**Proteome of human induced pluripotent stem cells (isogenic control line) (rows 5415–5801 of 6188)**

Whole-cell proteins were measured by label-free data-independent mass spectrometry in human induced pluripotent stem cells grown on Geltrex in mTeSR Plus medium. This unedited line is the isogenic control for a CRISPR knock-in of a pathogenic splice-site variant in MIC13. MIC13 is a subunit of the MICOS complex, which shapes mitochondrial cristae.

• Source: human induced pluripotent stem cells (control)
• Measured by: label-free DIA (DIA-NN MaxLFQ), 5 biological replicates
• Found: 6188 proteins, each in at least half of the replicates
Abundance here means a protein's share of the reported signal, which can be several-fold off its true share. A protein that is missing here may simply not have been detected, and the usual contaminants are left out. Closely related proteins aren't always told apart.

{"gene": "PFDN4", "amount (ppm)": 11}
{"gene": "BRCA1", "amount (ppm)": 11}
{"gene": "GZF1", "amount (ppm)": 11}
{"gene": "ZNF443", "amount (ppm)": 11}
{"gene": "CDYL", "amount (ppm)": 11}
{"gene": "YEATS2", "amount (ppm)": 11}
{"gene": "KAT7", "amount (ppm)": 11}
{"gene": "TAF4", "amount (ppm)": 11}
{"gene": "RBM41", "amount (ppm)": 11}
{"gene": "GRIP1", "amount (ppm)": 11}
{"gene": "BRAT1", "amount (ppm)": 11}
{"gene": "ADCY2", "amount (ppm)": 11}
{"gene": "CPT1C", "amount (ppm)": 11}
{"gene": "ANKRD50", "amount (ppm)": 11}
{"gene": "DPH1", "amount (ppm)": 11}
{"gene": "ELF2", "amount (ppm)": 10}
{"gene": "HINT3", "amount (ppm)": 10}
{"gene": "ZNF511", "amount (ppm)": 10}
{"gene": "ADGRV1", "amount (ppm)": 10}
{"gene": "NEDD4", "amount (ppm)": 10}
{"gene": "GPATCH8", "amount (ppm)": 10}
{"gene": "SLC2A8", "amount (ppm)": 10}
{"gene": "ARHGAP5", "amount (ppm)": 10}
{"gene": "LINGO1", "amount (ppm)": 10}
{"gene": "GLS2", "amount (ppm)": 10}
{"gene": "PKP3", "amount (ppm)": 10}
{"gene": "DIAPH3", "amount (ppm)": 10}
{"gene": "SEMA3A", "amount (ppm)": 10}
{"gene": "MAP1LC3A", "amount (ppm)": 10}
{"gene": "HOMER3", "amount (ppm)": 10}
{"gene": "RPAP2", "amount (ppm)": 10}
{"gene": "TP53I3", "amount (ppm)": 10}
{"gene": "AVEN", "amount (ppm)": 10}
{"gene": "RMI1", "amount (ppm)": 10}
{"gene": "FANCA", "amount (ppm)": 10}
{"gene": "GEN1", "amount (ppm)": 10}
{"gene": "DMAC2L", "amount (ppm)": 10}
{"gene": "OSBPL2", "amount (ppm)": 10}
{"gene": "ZNF850", "amount (ppm)": 10}
{"gene": "TMEM126B", "amount (ppm)": 10}
{"gene": "ERICH1", "amount (ppm)": 10}
{"gene": "MTRF1", "amount (ppm)": 10}
{"gene": "SDC1", "amount (ppm)": 10}
{"gene": "AMER1", "amount (ppm)": 10}
{"gene": "ZNF345", "amount (ppm)": 10}
{"gene": "ZWILCH", "amount (ppm)": 10}
{"gene": "VWA5A", "amount (ppm)": 10}
{"gene": "ATG14", "amount (ppm)": 10}
{"gene": "ASCC1", "amount (ppm)": 10}
{"gene": "MAML1", "amount (ppm)": 10}
{"gene": "SAPCD2", "amount (ppm)": 10}
{"gene": "TERF2IP", "amount (ppm)": 10}
{"gene": "PLS1", "amount (ppm)": 10}
{"gene": "NDE1", "amount (ppm)": 10}
{"gene": "RBMX2", "amount (ppm)": 10}
{"gene": "SLAIN2", "amount (ppm)": 10}
{"gene": "APBB1", "amount (ppm)": 10}
{"gene": "GET4", "amount (ppm)": 10}
{"gene": "ABCC5", "amount (ppm)": 10}
{"gene": "RBM5", "amount (ppm)": 9.9}
{"gene": "SLC35B3", "amount (ppm)": 9.9}
{"gene": "BRD8", "amount (ppm)": 9.9}
{"gene": "C6orf47", "amount (ppm)": 9.9}
{"gene": "STON2", "amount (ppm)": 9.9}
{"gene": "ZFP36L1", "amount (ppm)": 9.9}
{"gene": "SMG1", "amount (ppm)": 9.9}
{"gene": "CLN3", "amount (ppm)": 9.9}
{"gene": "ARL15", "amount (ppm)": 9.9}
{"gene": "CHMP2A", "amount (ppm)": 9.8}
{"gene": "MED7", "amount (ppm)": 9.8}
{"gene": "ZNF124", "amount (ppm)": 9.8}
{"gene": "ADNP2", "amount (ppm)": 9.8}
{"gene": "VAT1L", "amount (ppm)": 9.8}
{"gene": "ATF6", "amount (ppm)": 9.8}
{"gene": "FAM210A", "amount (ppm)": 9.8}
{"gene": "UBN2", "amount (ppm)": 9.8}
{"gene": "BAP1", "amount (ppm)": 9.8}
{"gene": "ZCCHC7", "amount (ppm)": 9.8}
{"gene": "DCAF16", "amount (ppm)": 9.7}
{"gene": "ARB2A", "amount (ppm)": 9.7}
{"gene": "VEZF1", "amount (ppm)": 9.7}
{"gene": "FCHO2", "amount (ppm)": 9.7}
{"gene": "TRAPPC2/TRAPPC2B", "amount (ppm)": 9.7}
{"gene": "GRB10", "amount (ppm)": 9.7}
{"gene": "AKT2", "amount (ppm)": 9.7}
{"gene": "ARK2N", "amount (ppm)": 9.7}
{"gene": "ARHGAP39", "amount (ppm)": 9.7}
{"gene": "PPP1R9B", "amount (ppm)": 9.7}
{"gene": "ZFP91", "amount (ppm)": 9.7}
{"gene": "SNAP47", "amount (ppm)": 9.7}
{"gene": "TRAPPC12", "amount (ppm)": 9.7}
{"gene": "FZD3", "amount (ppm)": 9.6}
{"gene": "TASOR2", "amount (ppm)": 9.6}
{"gene": "TRIM32", "amount (ppm)": 9.6}
{"gene": "TPMT", "amount (ppm)": 9.6}
{"gene": "NCS1", "amount (ppm)": 9.6}
{"gene": "DVL2", "amount (ppm)": 9.6}
{"gene": "DTNA", "amount (ppm)": 9.6}
{"gene": "STX12", "amount (ppm)": 9.6}
{"gene": "TMEM135", "amount (ppm)": 9.6}
{"gene": "WDR75", "amount (ppm)": 9.6}
{"gene": "CTU2", "amount (ppm)": 9.6}
{"gene": "PRR11", "amount (ppm)": 9.6}
{"gene": "UBR2", "amount (ppm)": 9.5}
{"gene": "ZMIZ2", "amount (ppm)": 9.5}
{"gene": "SELENON", "amount (ppm)": 9.5}
{"gene": "NRP2", "amount (ppm)": 9.4}
{"gene": "WDR91", "amount (ppm)": 9.4}
{"gene": "ACVR1B", "amount (ppm)": 9.4}
{"gene": "ZNF330", "amount (ppm)": 9.4}
{"gene": "ST3GAL2", "amount (ppm)": 9.4}
{"gene": "PBX1", "amount (ppm)": 9.4}
{"gene": "ZNF613", "amount (ppm)": 9.4}
{"gene": "ICAM1", "amount (ppm)": 9.4}
{"gene": "COL26A1", "amount (ppm)": 9.4}
{"gene": "SLC7A6OS", "amount (ppm)": 9.4}
{"gene": "SCAF1", "amount (ppm)": 9.3}
{"gene": "B4GALT5", "amount (ppm)": 9.3}
{"gene": "FBXW8", "amount (ppm)": 9.3}
{"gene": "RFFL", "amount (ppm)": 9.3}
{"gene": "MIB1", "amount (ppm)": 9.3}
{"gene": "MAP2K3", "amount (ppm)": 9.3}
{"gene": "ZNF527", "amount (ppm)": 9.3}
{"gene": "MTG2", "amount (ppm)": 9.3}
{"gene": "NDST1", "amount (ppm)": 9.3}
{"gene": "HEBP2", "amount (ppm)": 9.2}
{"gene": "PRKAG1", "amount (ppm)": 9.2}
{"gene": "GSTCD", "amount (ppm)": 9.2}
{"gene": "NAA30", "amount (ppm)": 9.2}
{"gene": "POLR2D", "amount (ppm)": 9.2}
{"gene": "DGKZ", "amount (ppm)": 9.2}
{"gene": "AP1S1", "amount (ppm)": 9.2}
{"gene": "SLC2A13", "amount (ppm)": 9.2}
{"gene": "MPHOSPH6", "amount (ppm)": 9.2}
{"gene": "MFSD9", "amount (ppm)": 9.1}
{"gene": "GET1", "amount (ppm)": 9.1}
{"gene": "RTTN", "amount (ppm)": 9.1}
{"gene": "BLTP1", "amount (ppm)": 9.1}
{"gene": "RXRB", "amount (ppm)": 9.1}
{"gene": "ADCK1", "amount (ppm)": 9.1}
{"gene": "ZSCAN29", "amount (ppm)": 9.1}
{"gene": "C8orf33", "amount (ppm)": 9.1}
{"gene": "GRK2", "amount (ppm)": 9}
{"gene": "TIMELESS", "amount (ppm)": 9}
{"gene": "ZNF771", "amount (ppm)": 9}
{"gene": "NUDT19", "amount (ppm)": 9}
{"gene": "GYG2", "amount (ppm)": 9}
{"gene": "SALL1", "amount (ppm)": 9}
{"gene": "SREK1", "amount (ppm)": 9}
{"gene": "RAB38", "amount (ppm)": 9}
{"gene": "NFX1", "amount (ppm)": 9}
{"gene": "RALGAPA2", "amount (ppm)": 8.9}
{"gene": "F2RL1", "amount (ppm)": 8.9}
{"gene": "NEFM", "amount (ppm)": 8.9}
{"gene": "POU2F1", "amount (ppm)": 8.9}
{"gene": "APBB2", "amount (ppm)": 8.9}
{"gene": "ANKRD11", "amount (ppm)": 8.9}
{"gene": "NF1", "amount (ppm)": 8.9}
{"gene": "PLEKHA8P1/PLEKHA8", "amount (ppm)": 8.9}
{"gene": "TAF6L", "amount (ppm)": 8.8}
{"gene": "WDCP", "amount (ppm)": 8.8}
{"gene": "SLC19A1", "amount (ppm)": 8.8}
{"gene": "ARHGEF12", "amount (ppm)": 8.8}
{"gene": "YBX2", "amount (ppm)": 8.8}
{"gene": "C11orf68", "amount (ppm)": 8.8}
{"gene": "WWTR1", "amount (ppm)": 8.8}
{"gene": "NCK1", "amount (ppm)": 8.8}
{"gene": "GPR143", "amount (ppm)": 8.8}
{"gene": "FAM171A2", "amount (ppm)": 8.8}
{"gene": "DVL1", "amount (ppm)": 8.8}
{"gene": "REEP3", "amount (ppm)": 8.7}
{"gene": "BABAM1", "amount (ppm)": 8.7}
{"gene": "ZNF830", "amount (ppm)": 8.7}
{"gene": "BCOR", "amount (ppm)": 8.7}
{"gene": "GSDMD", "amount (ppm)": 8.7}
{"gene": "TUBGCP6", "amount (ppm)": 8.7}
{"gene": "RIPOR2", "amount (ppm)": 8.6}
{"gene": "CNOT8", "amount (ppm)": 8.6}
{"gene": "GPN3", "amount (ppm)": 8.6}
{"gene": "PCNX3", "amount (ppm)": 8.6}
{"gene": "TBC1D10B", "amount (ppm)": 8.6}
{"gene": "HSPA4L", "amount (ppm)": 8.6}
{"gene": "ITSN2", "amount (ppm)": 8.6}
{"gene": "ZNF286A", "amount (ppm)": 8.6}
{"gene": "SMTN", "amount (ppm)": 8.6}
{"gene": "PAPOLG", "amount (ppm)": 8.5}
{"gene": "TADA3", "amount (ppm)": 8.5}
{"gene": "SPHK2", "amount (ppm)": 8.5}
{"gene": "UBE3C", "amount (ppm)": 8.5}
{"gene": "DERL2", "amount (ppm)": 8.5}
{"gene": "ICE1", "amount (ppm)": 8.5}
{"gene": "AMOTL2", "amount (ppm)": 8.5}
{"gene": "MAEA", "amount (ppm)": 8.4}
{"gene": "POLR2M", "amount (ppm)": 8.4}
{"gene": "MYO9B", "amount (ppm)": 8.4}
{"gene": "PACSIN1", "amount (ppm)": 8.4}
{"gene": "MIS18BP1", "amount (ppm)": 8.4}
{"gene": "SPRING1", "amount (ppm)": 8.4}
{"gene": "GON4L", "amount (ppm)": 8.4}
{"gene": "GPRIN1", "amount (ppm)": 8.4}
{"gene": "SLC33A1", "amount (ppm)": 8.4}
{"gene": "MEX3C", "amount (ppm)": 8.3}
{"gene": "CHML", "amount (ppm)": 8.3}
{"gene": "TCN2", "amount (ppm)": 8.3}
{"gene": "DHX40", "amount (ppm)": 8.3}
{"gene": "ZNF608", "amount (ppm)": 8.3}
{"gene": "NHS", "amount (ppm)": 8.3}
{"gene": "TNFRSF10A", "amount (ppm)": 8.3}
{"gene": "KLHL22", "amount (ppm)": 8.3}
{"gene": "TAF1", "amount (ppm)": 8.3}
{"gene": "MRM2", "amount (ppm)": 8.3}
{"gene": "ABCD1", "amount (ppm)": 8.3}
{"gene": "GPALPP1", "amount (ppm)": 8.3}
{"gene": "FAM8A1", "amount (ppm)": 8.2}
{"gene": "TTN", "amount (ppm)": 8.2}
{"gene": "LMO4", "amount (ppm)": 8.2}
{"gene": "UNC93B1", "amount (ppm)": 8.2}
{"gene": "MAP2K7", "amount (ppm)": 8.2}
{"gene": "PPP1R13B", "amount (ppm)": 8.2}
{"gene": "SRXN1", "amount (ppm)": 8.2}
{"gene": "SNX7", "amount (ppm)": 8.2}
{"gene": "POMGNT2", "amount (ppm)": 8.2}
{"gene": "MBD4", "amount (ppm)": 8.2}
{"gene": "LARGE1", "amount (ppm)": 8.1}
{"gene": "PPFIBP2", "amount (ppm)": 8.1}
{"gene": "SLAIN1", "amount (ppm)": 8.1}
{"gene": "SLC30A6", "amount (ppm)": 8.1}
{"gene": "PAFAH2", "amount (ppm)": 8.1}
{"gene": "LIMK1", "amount (ppm)": 8.1}
{"gene": "TARBP1", "amount (ppm)": 8.1}
{"gene": "MAN2C1", "amount (ppm)": 8.1}
{"gene": "SEMA6B", "amount (ppm)": 8.1}
{"gene": "FGD6", "amount (ppm)": 8.1}
{"gene": "CIR1", "amount (ppm)": 8}
{"gene": "BEX4", "amount (ppm)": 8}
{"gene": "ABL1", "amount (ppm)": 8}
{"gene": "ZNF761", "amount (ppm)": 8}
{"gene": "DCLK1", "amount (ppm)": 8}
{"gene": "CRIP2", "amount (ppm)": 8}
{"gene": "CNST", "amount (ppm)": 8}
{"gene": "GDPD1", "amount (ppm)": 8}
{"gene": "CCDC43", "amount (ppm)": 8}
{"gene": "NR2C1", "amount (ppm)": 8}
{"gene": "ZNFX1", "amount (ppm)": 8}
{"gene": "TOB2", "amount (ppm)": 8}
{"gene": "Q6ZSR9", "amount (ppm)": 8}
{"gene": "TLK1", "amount (ppm)": 8}
{"gene": "ALDH1L2", "amount (ppm)": 8}
{"gene": "WDR81", "amount (ppm)": 8}
{"gene": "ZNG1C/ZNG1E/ZNG1A", "amount (ppm)": 8}
{"gene": "DSN1", "amount (ppm)": 7.9}
{"gene": "ZNF618", "amount (ppm)": 7.9}
{"gene": "DCK", "amount (ppm)": 7.9}
{"gene": "RANBP6", "amount (ppm)": 7.9}
{"gene": "MON2", "amount (ppm)": 7.9}
{"gene": "SNX21", "amount (ppm)": 7.9}
{"gene": "RGPD5", "amount (ppm)": 7.8}
{"gene": "UBE2E1", "amount (ppm)": 7.8}
{"gene": "ABRAXAS2", "amount (ppm)": 7.8}
{"gene": "SP3", "amount (ppm)": 7.8}
{"gene": "BLTP3A", "amount (ppm)": 7.8}
{"gene": "CLCN6", "amount (ppm)": 7.8}
{"gene": "ERCC5", "amount (ppm)": 7.8}
{"gene": "FOXL2", "amount (ppm)": 7.8}
{"gene": "SIDT2", "amount (ppm)": 7.8}
{"gene": "ZCCHC9", "amount (ppm)": 7.8}
{"gene": "WDR13", "amount (ppm)": 7.8}
{"gene": "CYP2U1", "amount (ppm)": 7.7}
{"gene": "ATP11B", "amount (ppm)": 7.7}
{"gene": "CDC42BPA", "amount (ppm)": 7.7}
{"gene": "MELK", "amount (ppm)": 7.7}
{"gene": "HPS3", "amount (ppm)": 7.7}
{"gene": "CTSH", "amount (ppm)": 7.7}
{"gene": "AMBRA1", "amount (ppm)": 7.7}
{"gene": "CORO1A", "amount (ppm)": 7.7}
{"gene": "MPLKIP", "amount (ppm)": 7.7}
{"gene": "FBLN2", "amount (ppm)": 7.7}
{"gene": "CHDH", "amount (ppm)": 7.7}
{"gene": "CHAF1B", "amount (ppm)": 7.7}
{"gene": "SUN2", "amount (ppm)": 7.7}
{"gene": "ZNF592", "amount (ppm)": 7.7}
{"gene": "PDZD8", "amount (ppm)": 7.6}
{"gene": "C3orf38", "amount (ppm)": 7.6}
{"gene": "SVIL", "amount (ppm)": 7.6}
{"gene": "ADAMTS16", "amount (ppm)": 7.6}
{"gene": "NEIL2", "amount (ppm)": 7.6}
{"gene": "BICD1", "amount (ppm)": 7.6}
{"gene": "NBEAL2", "amount (ppm)": 7.6}
{"gene": "TBC1D22B", "amount (ppm)": 7.6}
{"gene": "EHBP1", "amount (ppm)": 7.5}
{"gene": "NFKB1", "amount (ppm)": 7.5}
{"gene": "AAGAB", "amount (ppm)": 7.5}
{"gene": "ANKRD52", "amount (ppm)": 7.5}
{"gene": "PPP2R3A", "amount (ppm)": 7.5}
{"gene": "HLCS", "amount (ppm)": 7.5}
{"gene": "ZFAND2B", "amount (ppm)": 7.5}
{"gene": "MIPOL1", "amount (ppm)": 7.5}
{"gene": "SMG7", "amount (ppm)": 7.5}
{"gene": "CHPT1", "amount (ppm)": 7.5}
{"gene": "KIF3B", "amount (ppm)": 7.5}
{"gene": "NANOGP8/NANOGP1/NANOG", "amount (ppm)": 7.5}
{"gene": "MET", "amount (ppm)": 7.5}
{"gene": "AP3S2", "amount (ppm)": 7.5}
{"gene": "WRN", "amount (ppm)": 7.5}
{"gene": "CLIP2", "amount (ppm)": 7.5}
{"gene": "UNC13B", "amount (ppm)": 7.5}
{"gene": "MACROH2A1", "amount (ppm)": 7.5}
{"gene": "IFT27", "amount (ppm)": 7.5}
{"gene": "PCNT", "amount (ppm)": 7.5}
{"gene": "DIS3L", "amount (ppm)": 7.4}
{"gene": "RND2", "amount (ppm)": 7.4}
{"gene": "ZBTB11", "amount (ppm)": 7.4}
{"gene": "ZNRF2", "amount (ppm)": 7.4}
{"gene": "ESCO2", "amount (ppm)": 7.4}
{"gene": "PLXNA3", "amount (ppm)": 7.4}
{"gene": "CACTIN", "amount (ppm)": 7.4}
{"gene": "ORAI1", "amount (ppm)": 7.4}
{"gene": "BMP2K", "amount (ppm)": 7.4}
{"gene": "SCG5", "amount (ppm)": 7.4}
{"gene": "RAD18", "amount (ppm)": 7.4}
{"gene": "TCAF1", "amount (ppm)": 7.4}
{"gene": "N4BP1", "amount (ppm)": 7.3}
{"gene": "SPATA20", "amount (ppm)": 7.3}
{"gene": "MYCBP2", "amount (ppm)": 7.3}
{"gene": "DIXDC1", "amount (ppm)": 7.3}
{"gene": "SPICE1", "amount (ppm)": 7.3}
{"gene": "ICE2", "amount (ppm)": 7.3}
{"gene": "RNF149", "amount (ppm)": 7.3}
{"gene": "GTF3A", "amount (ppm)": 7.3}
{"gene": "GRAMD4", "amount (ppm)": 7.3}
{"gene": "B3GLCT", "amount (ppm)": 7.3}
{"gene": "TGS1", "amount (ppm)": 7.3}
{"gene": "CAPN15", "amount (ppm)": 7.3}
{"gene": "CAAP1", "amount (ppm)": 7.3}
{"gene": "ZNF16", "amount (ppm)": 7.2}
{"gene": "NF2", "amount (ppm)": 7.2}
{"gene": "ZFYVE21", "amount (ppm)": 7.2}
{"gene": "PGAP6", "amount (ppm)": 7.2}
{"gene": "SLC4A8", "amount (ppm)": 7.2}
{"gene": "SRGAP2", "amount (ppm)": 7.2}
{"gene": "SPG11", "amount (ppm)": 7.2}
{"gene": "SIPA1", "amount (ppm)": 7.2}
{"gene": "VPS13D", "amount (ppm)": 7.2}
{"gene": "NOL8", "amount (ppm)": 7.1}
{"gene": "PITPNM1", "amount (ppm)": 7.1}
{"gene": "RAD54L2", "amount (ppm)": 7.1}
{"gene": "GPBP1", "amount (ppm)": 7.1}
{"gene": "PTOV1", "amount (ppm)": 7}
{"gene": "TEPSIN", "amount (ppm)": 7}
{"gene": "HDAC6", "amount (ppm)": 7}
{"gene": "ASPM", "amount (ppm)": 7}
{"gene": "MED13", "amount (ppm)": 7}
{"gene": "CAST", "amount (ppm)": 7}
{"gene": "SIKE1", "amount (ppm)": 7}
{"gene": "DPEP3", "amount (ppm)": 6.9}
{"gene": "EDEM2", "amount (ppm)": 6.9}
{"gene": "CEP97", "amount (ppm)": 6.9}
{"gene": "WWOX", "amount (ppm)": 6.9}
{"gene": "USP30", "amount (ppm)": 6.9}
{"gene": "CNOT6L", "amount (ppm)": 6.9}
{"gene": "POLR3H", "amount (ppm)": 6.9}
{"gene": "VPS26C", "amount (ppm)": 6.9}
{"gene": "CHEK2", "amount (ppm)": 6.9}
{"gene": "MAP3K4", "amount (ppm)": 6.8}
{"gene": "RELA", "amount (ppm)": 6.8}
{"gene": "FGFR1OP2", "amount (ppm)": 6.8}
{"gene": "MT1F", "amount (ppm)": 6.8}
{"gene": "FOCAD", "amount (ppm)": 6.8}
{"gene": "CLDN10", "amount (ppm)": 6.8}
{"gene": "NDFIP2", "amount (ppm)": 6.8}
{"gene": "FAM111B", "amount (ppm)": 6.8}
{"gene": "ARV1", "amount (ppm)": 6.7}
{"gene": "FNTA", "amount (ppm)": 6.7}
{"gene": "BLOC1S4", "amount (ppm)": 6.7}
{"gene": "SMC6", "amount (ppm)": 6.7}
{"gene": "SGO2", "amount (ppm)": 6.7}
{"gene": "CRIPT", "amount (ppm)": 6.7}
{"gene": "INPP4A", "amount (ppm)": 6.7}
{"gene": "PHF20", "amount (ppm)": 6.7}
{"gene": "CTNND2", "amount (ppm)": 6.7}
{"gene": "EPM2AIP1", "amount (ppm)": 6.7}
{"gene": "TMEM39B", "amount (ppm)": 6.6}
{"gene": "DNMBP", "amount (ppm)": 6.6}
{"gene": "DROSHA", "amount (ppm)": 6.6}
{"gene": "GALC", "amount (ppm)": 6.6}
{"gene": "ATG2A", "amount (ppm)": 6.6}
{"gene": "CRYBG3", "amount (ppm)": 6.6}